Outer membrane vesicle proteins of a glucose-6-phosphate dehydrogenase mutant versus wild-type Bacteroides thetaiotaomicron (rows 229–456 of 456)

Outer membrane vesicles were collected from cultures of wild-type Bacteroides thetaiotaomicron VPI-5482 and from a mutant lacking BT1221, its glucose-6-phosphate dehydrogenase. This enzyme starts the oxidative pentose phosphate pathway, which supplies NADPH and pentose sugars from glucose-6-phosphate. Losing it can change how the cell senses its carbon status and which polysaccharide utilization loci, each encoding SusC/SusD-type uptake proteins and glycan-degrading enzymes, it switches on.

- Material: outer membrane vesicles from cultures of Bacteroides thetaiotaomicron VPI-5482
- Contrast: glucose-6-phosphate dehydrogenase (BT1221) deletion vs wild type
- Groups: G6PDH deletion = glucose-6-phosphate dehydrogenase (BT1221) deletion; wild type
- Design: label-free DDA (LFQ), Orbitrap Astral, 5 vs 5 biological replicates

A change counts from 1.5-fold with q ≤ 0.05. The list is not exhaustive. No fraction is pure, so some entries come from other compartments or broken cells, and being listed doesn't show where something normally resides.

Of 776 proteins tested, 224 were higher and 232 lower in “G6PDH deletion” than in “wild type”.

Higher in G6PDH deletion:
Putative outer membrane receptor (BT_1939): 2.8-fold, 5/5 agree; SusC homolog (BT_3604): 2.7-fold, 5/5 agree; DNA-binding protein HU (BT_1499): 2.7-fold, 4/4 agree; Putative N-acetylmuramoyl-L-alanine amidase amiA (BT_2141): 2.6-fold, 5/5 agree; SusC homolog (BT_3952): 2.6-fold, 5/5 agree; MepB protein (BT_1826): 2.6-fold, 5/5 agree; OmpA-related protein (BT_1185): 2.6-fold, 5/5 agree; SusC homolog (BT_0483): 2.6-fold, 5/5 agree; SusC homolog (BT_4088): 2.5-fold, 5/5 agree; RHS repeat protein (BT_0656): 2.5-fold, 5/5 agree; Porin (BT_0328): 2.4-fold, 5/5 agree; Clostripain-related protein (BT_0727): 2.4-fold, 5/5 agree; Fimbrillin family protein (BT_2317): 2.4-fold, 5/5 agree; Putative lipoprotein (BT_1938): 2.4-fold, 5/5 agree; Putative peptidase (BT_3464): 2.4-fold, 5/5 agree; Major outer membrane protein OmpA (BT_3852): 2.4-fold, 5/5 agree.
Fibronectin, type III (BT_4120): 2.4-fold, 5/5 agree; Lipopolysaccharide-assembly (BT_4376): 2.3-fold, 5/5 agree; DUF4627 domain-containing protein (BT_4411): 2.3-fold, 5/5 agree; TPR_REGION domain-containing protein (BT_0766): 2.3-fold, 5/5 agree; Outer membrane lipoprotein-sorting protein (BT_4335): 2.2-fold, 5/5 agree; Calcium-binding protein P (BT_4563): 2.2-fold, 5/5 agree; Putative chitobiase (BT_0865): 2.2-fold, 5/5 agree; META domain-containing protein (BT_4614): 2.2-fold, 5/5 agree; Outer membrane protein, OmpA family (BT_1194): 2.1-fold, 5/5 agree; TonB (BT_3898): 2.1-fold, 5/5 agree; SusD homolog (BT_0484): 2.1-fold, 5/5 agree; SusC homolog (BT_1552): 2.1-fold, 5/5 agree; Putative cell surface antigen (BT_1896): 2.1-fold, 5/5 agree; DUF4292 domain-containing protein (BT_3463): 2.1-fold, 5/5 agree; SusD homolog (BT_1553): 2-fold, 5/5 agree; Polysaccharide deacetylase (BT_1182): 2-fold, 5/5 agree.
Putative TonB-dependent outer membrane receptor (BT_0960): 2-fold, 5/5 agree; DUF4251 domain-containing protein (BT_1200): 2-fold, 5/5 agree; SusC homolog (BT_3332): 2-fold, 5/5 agree; DUF4973 domain-containing protein (BT_3496): 2-fold, 5/5 agree; Major outer membrane protein OmpA (BT_0066): 2-fold, 5/5 agree; SusD homolog (BT_1118): 2-fold, 5/5 agree; SusC homolog (BT_4660): 2-fold, 5/5 agree; SusD homolog (BT_4122): 2-fold, 5/5 agree; Putative alkaline protease aprF (BT_3905): 2-fold, 5/5 agree; DUF4988 domain-containing protein (BT_2486): 2-fold, 5/5 agree; Putative outer membrane protein (BT_2861): 2-fold, 5/5 agree; Putative outer membrane protein OprM (BT_1530): 2-fold, 5/5 agree; Dipeptidyl-peptidase VI (BT_1314): 2-fold, 5/5 agree; IPT/TIG domain-containing protein (BT_3492): 2-fold, 5/5 agree; SusD homolog (BT_2951): 1.9-fold, 5/5 agree; SusC homolog (BT_2461): 1.9-fold, 5/5 agree.
DUF5683 domain-containing protein (BT_4000): 1.9-fold, 5/5 agree; OMP_b-brl domain-containing protein (BT_3574): 1.9-fold, 5/5 agree; DUF2807 domain-containing protein (BT_1534): 1.9-fold, 5/5 agree; Putative lipoprotein (BT_2828): 1.9-fold, 5/5 agree; DUF4988 domain-containing protein (BT_3329): 1.9-fold, 5/5 agree; SusC homolog (BT_4470): 1.9-fold, 5/5 agree; Putative lipoprotein (BT_1063): 1.9-fold, 5/5 agree; DUF4129 domain-containing protein (BT_0344): 1.8-fold, 5/5 agree; Aldo/keto reductase (BT_1115): 1.8-fold, 5/5 agree; Alpha-fucosidase-like protein (BT_0142): 1.8-fold, 5/5 agree; OMP_b-brl_3 domain-containing protein (BT_1937): 1.8-fold, 5/5 agree; DUF4476 domain-containing protein (BT_2504): 1.8-fold, 5/5 agree; Galactose-binding like protein (BT_2966): 1.8-fold, 5/5 agree; SusD homolog (BT_3671): 1.8-fold, 5/5 agree; DUF4595 domain-containing protein (BT_0153): 1.8-fold, 5/5 agree; Alpha-L-fucosidase (BT_3665): 1.8-fold, 5/5 agree.
TPR_REGION domain-containing protein (BT_4368): 1.8-fold, 5/5 agree; Putative transmembrane protein (BT_2753): 1.8-fold, 5/5 agree; Arabinan endo-1,5-alpha-L-arabinosidase A (BT_3516): 1.8-fold, 5/5 agree; DUF4958 domain-containing protein (BT_4661): 1.8-fold, 5/5 agree; DUF4847 domain-containing protein (BT_4261): 1.8-fold, 5/5 agree; SusD homolog (BT_4659): 1.8-fold, 5/5 agree; Pyruvate-flavodoxin oxidoreductase (BT_1747): 1.8-fold, 4/4 agree; SusC homolog (BT_1763): 1.8-fold, 5/5 agree; OMP_b-brl_2 domain-containing protein (BT_0576): 1.7-fold, 5/5 agree; DUF4988 domain-containing protein (BT_1502): 1.7-fold, 5/5 agree; SusD homolog (BT_1024): 1.7-fold, 5/5 agree; SusC homolog (BT_2364): 1.7-fold, 5/5 agree; SusD homolog (BT_3331): 1.7-fold, 5/5 agree; Glycosyl hydrolase family 43 protein (BT_2959): 1.7-fold, 4/4 agree; SusC homolog (BT_1042): 1.7-fold, 5/5 agree; Outer membrane efflux protein (BT_2688): 1.7-fold, 5/5 agree.
Putative lipoprotein (BT_2125): 1.7-fold, 5/5 agree; SPOR domain-containing protein (BT_3930): 1.7-fold, 5/5 agree; Putative endonuclease (BT_3563): 1.7-fold, 5/5 agree; Beta-glucanase (BT_3685): 1.7-fold, 4/4 agree; DUF4923 domain-containing protein (BT_1084): 1.7-fold, 5/5 agree; Putative outer membrane efflux protein (BT_2498): 1.6-fold, 5/5 agree; HmuY protein (BT_3955): 1.6-fold, 5/5 agree; DUF5722 domain-containing protein (BT_3381): 1.6-fold, 5/5 agree; Vitellogenin II (BT_0315): 1.6-fold, 5/5 agree; SusD homolog (BT_1682): 1.6-fold, 5/5 agree; Heparin-sulfate lyase (hepC): 1.6-fold, 5/5 agree; Putative periplasmic protein (BT_0923): 1.6-fold, 5/5 agree; SusC homolog (BT_4081): 1.6-fold, 5/5 agree; SusC homolog (BT_1040): 1.6-fold, 5/5 agree; Putative outer membrane protein (BT_1162): 1.6-fold, 5/5 agree; DUF5018 domain-containing protein (BT_3602): 1.6-fold, 5/5 agree.
OMP_b-brl_2 domain-containing protein (BT_0739): 1.6-fold, 5/5 agree; DUF3244 domain-containing protein (BT_0241): 1.6-fold, 5/5 agree; Putative hemin receptor (BT_0316): 1.5-fold, 5/5 agree; DUF4955 domain-containing protein (BT_3328): 1.5-fold, 5/5 agree; Coagulation factor 5/8 type, C-terminal (BT_1036): 1.5-fold, 5/5 agree; YncE family protein (BT_1490): 1.5-fold, 5/5 agree; SusC homolog (BT_3494): 1.5-fold, 5/5 agree; FecR domain-containing protein (BT_2695): 1.5-fold, 5/5 agree; DNA gyrase subunit A (EC 5.6.2.2) (BT_0899): 1.5-fold, 5/5 agree; Lipoprotein (BT_1227): 1.5-fold, 5/5 agree; SusD homolog (BT_2365): 1.5-fold, 5/5 agree.

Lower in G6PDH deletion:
2,6-beta-D-fructofuranosidase (BT_3082): 3.2-fold, 5/5 agree; Putative O-antigen related protein (BT_2621): 3.2-fold, 5/5 agree; Putative galactose oxidase (BT_4632): 3.2-fold, 3/3 agree; DUF5689 domain-containing protein (BT_3561): 3.2-fold, 5/5 agree; SusD homolog (BT_2919): 3.2-fold, 5/5 agree; DUF5000 domain-containing protein (BT_2902): 3.2-fold, 5/5 agree; DUF4987 domain-containing protein (BT_3236): 3.1-fold, 5/5 agree; Putative patatin-like protein (BT_3986): 3.1-fold, 5/5 agree; Putative secreted endoglycosidase (BT_1048): 3.1-fold, 5/5 agree.
Lipoprotein (BT_2170): 3.1-fold, 5/5 agree; SusD homolog (BT_2108): 3.1-fold, 5/5 agree; Putative galactose oxidase (BT_4040): 3.1-fold, 5/5 agree; SusD homolog (BT_2625): 3.1-fold, 5/5 agree; SusC homolog (BT_4039): 3-fold, 5/5 agree; SusC homolog (BT_1046): 3-fold, 5/5 agree; SusD homolog (BT_3238): 3-fold, 5/5 agree; DUF4855 domain-containing protein (BT_3591): 3-fold, 4/4 agree; Putative pectate lyase L (BT_4170): 3-fold, 5/5 agree.
Large ribosomal subunit protein uL6 (rplF): 3-fold, 3/3 agree; Tetratricopeptide repeat protein (BT_4557): 2.9-fold, 5/5 agree; SusC homolog (BT_0754): 2.8-fold, 5/5 agree; SusC homolog (BT_2196): 2.8-fold, 5/5 agree; BACON domain-containing protein (BT_2452): 2.8-fold, 4/4 agree; SusC homolog (BT_0268): 2.8-fold, 5/5 agree; Lipocalin-like protein (BT_0224): 2.8-fold, 5/5 agree; Substrate import-associated zinc metallohydrolase lipoprotein (BT_3237): 2.8-fold, 5/5 agree; BACON domain-containing protein (BT_3244): 2.8-fold, 4/4 agree.
Transcription termination factor Rho (EC 3.6.4.-) (ATP-dependent helicase Rho) (BT_1595): 2.7-fold, 5/5 agree; SusC homolog (BT_3239): 2.7-fold, 5/5 agree; SusC homolog (BT_4707): 2.7-fold, 4/4 agree; Homeodomain-like protein (BT_3383): 2.6-fold, 5/5 agree; Beta-hexosaminidase (BT_0506): 2.6-fold, 4/4 agree; SusC homolog (BT_4164): 2.6-fold, 5/5 agree; Outer membrane porin F (BT_0418): 2.6-fold, 5/5 agree; SusD homolog (BT_4085): 2.6-fold, 5/5 agree; Putative peptidoglycan bound protein (BT_3988): 2.6-fold, 5/5 agree.
Inhibitor_I69 domain-containing protein (BT_2219): 2.6-fold, 5/5 agree; SusD homolog (BT_3474): 2.5-fold, 5/5 agree; Putative lipoprotein (BT_0922): 2.5-fold, 5/5 agree; Peptidase S26A, signal peptidase (BT_2193): 2.5-fold, 4/4 agree; Endo-beta-N-acetylglucosaminidase F1 (BT_3987): 2.4-fold, 5/5 agree; Lipoprotein (BT_3985): 2.4-fold, 5/5 agree; Starch-binding protein SusD (susD): 2.3-fold, 5/5 agree; DUF4973 domain-containing protein (BT_3473): 2.3-fold, 5/5 agree; Family 10 glycosylhydrolase (BT_0449): 2.3-fold, 5/5 agree.
DUF3836 domain-containing protein (BT_3259): 2.2-fold, 5/5 agree; SusC homolog (BT_4135): 2.2-fold, 3/3 agree; SusD homolog (BT_3520): 2.2-fold, 5/5 agree; Substrate import-associated zinc metallohydrolase lipoprotein (BT_3242): 2.2-fold, 5/5 agree; Glycoside hydrolase family 73 (BT_3782): 2.2-fold, 5/5 agree; SusC homolog (BT_3983): 2.2-fold, 5/5 agree; DUF5722 domain-containing protein (BT_3382): 2.2-fold, 5/5 agree; BACON domain-containing protein (BT_3235): 2.1-fold, 5/5 agree; Carboxyl-terminal protease (BT_2239): 2.1-fold, 5/5 agree.
SusE domain-containing protein (BT_3088): 2.1-fold, 5/5 agree; SusD homolog (BT_3296): 2.1-fold, 5/5 agree; DUF4465 domain-containing protein (BT_1957): 2.1-fold, 5/5 agree; DUF5119 domain-containing protein (BT_3433): 2.1-fold, 5/5 agree; DUF5125 domain-containing protein (BT_3313): 2-fold, 5/5 agree; SusD homolog (BT_3241): 2-fold, 5/5 agree; Membrane-bound lytic murein transglycosylase D presursor (BT_3999): 2-fold, 5/5 agree; NHL repeat containing protein (BT_3047): 2-fold, 4/4 agree; 4-deoxy-L-threo-5-hexosulose-uronate ketol-isomerase 2 (kduI2): 2-fold, 4/4 agree.
SusD homolog (BT_0141): 1.9-fold, 5/5 agree; Putative secretory protein (BT_3964): 1.9-fold, 5/5 agree; DUF5003 domain-containing protein (BT_0064): 1.9-fold, 5/5 agree; Lipoprotein (BT_0641): 1.9-fold, 5/5 agree; OMP_b-brl domain-containing protein (BT_0645): 1.9-fold, 5/5 agree; SusD homolog (BT_4113): 1.9-fold, 5/5 agree; Putative zinc protease (BT_4320): 1.9-fold, 5/5 agree; Concanavalin A-like lectin/glucanase (BT_4710): 1.9-fold, 5/5 agree; F5/8 type C domain-containing protein (BT_4711): 1.9-fold, 2/2 agree.
DUF4840 domain-containing protein (BT_1287): 1.8-fold, 5/5 agree; Tetratricopeptide repeat protein (BT_4361): 1.8-fold, 5/5 agree; OMP_b-brl domain-containing protein (BT_0225): 1.8-fold, 5/5 agree; SusC homolog (BT_3240): 1.8-fold, 5/5 agree; Flavodoxin (BT_1395): 1.8-fold, 5/5 agree; SusD homolog (BT_0273): 1.8-fold, 5/5 agree; Glucosylceramidase (BT_3312): 1.8-fold, 5/5 agree; Outer membrane protein SusE (susE): 1.7-fold, 5/5 agree; Alpha-1,6-mannanase (BT_3521): 1.7-fold, 5/5 agree.
DUF5689 domain-containing protein (BT_3562): 1.7-fold, 5/5 agree; SusD homolog (BT_4082): 1.7-fold, 5/5 agree; DUF5007 domain-containing protein (BT_0271): 1.7-fold, 5/5 agree; Putative dehydrogenase (BT_3470): 1.7-fold, 2/2 agree; NigD-like protein (BT_4005): 1.7-fold, 5/5 agree; Bacterial Ig-like domain (Group 2) (BT_2041): 1.7-fold, 5/5 agree; Putative surface layer protein (BT_2095): 1.7-fold, 5/5 agree; SusC homolog (BT_3012): 1.7-fold, 5/5 agree; Putative modulator of DNA gyrase (BT_3649): 1.7-fold, 5/5 agree.
Galactose-binding-like protein (BT_2109): 1.7-fold, 2/2 agree; BACON domain-containing protein (BT_3741): 1.7-fold, 5/5 agree; DUF4973 domain-containing protein (BT_3485): 1.7-fold, 5/5 agree; SusD homolog (BT_3089): 1.7-fold, 5/5 agree; GxGYxY sequence motif-containing protein (BT_2200): 1.7-fold, 5/5 agree; SusC homolog (BT_3310): 1.7-fold, 5/5 agree; IPT/TIG domain-containing protein (BT_3482): 1.6-fold, 5/5 agree; Concanavalin A-like lectin/glucanase (BT_2203): 1.6-fold, 5/5 agree; OMP_b-brl domain-containing protein (BT_1740): 1.6-fold, 5/5 agree.
DUF4998 domain-containing protein (BT_2965): 1.6-fold, 2/2 agree; Lipoprotein (BT_3436): 1.6-fold, 5/5 agree; SusC homolog (BT_0867): 1.6-fold, 5/5 agree; DUF4361 domain-containing protein (BT_4083): 1.6-fold, 5/5 agree; OMP_b-brl_2 domain-containing protein (BT_0646): 1.6-fold, 5/5 agree; Putative surface layer protein (BT_1954): 1.6-fold, 5/5 agree; SusD homolog (BT_3311): 1.6-fold, 5/5 agree; FAS1 domain-containing protein (BT_0274): 1.6-fold, 4/4 agree; Peptidase (BT_0149): 1.6-fold, 5/5 agree.
SusC homolog (BT_3279): 1.6-fold, 2/2 agree; Putative thiol-disulfide isomerase (BT_0166): 1.5-fold, 5/5 agree; DUF4374 domain-containing protein (BT_2064): 1.5-fold, 5/5 agree; Serine protease (BT_1312): 1.5-fold, 5/5 agree; DUF4987 domain-containing protein (BT_3243): 1.5-fold, 5/5 agree; SusD homolog (BT_1028): 1.5-fold, 5/5 agree; Fib_succ_major domain-containing protein (BT_3740): 1.5-fold, 5/5 agree; SusD homolog (BT_1630): 1.5-fold, 5/5 agree; DUF5005 domain-containing protein (BT_4084): 1.5-fold, 5/5 agree.
Ferritin (EC 1.16.3.2) (BT_1373): 1.5-fold, 5/5 agree; SusD homolog (BT_2201): 1.5-fold, 5/5 agree; SusC homolog (BT_2920): 1.5-fold, 5/5 agree; Putative chitobiase (BT_2110): 1.5-fold, 5/5 agree.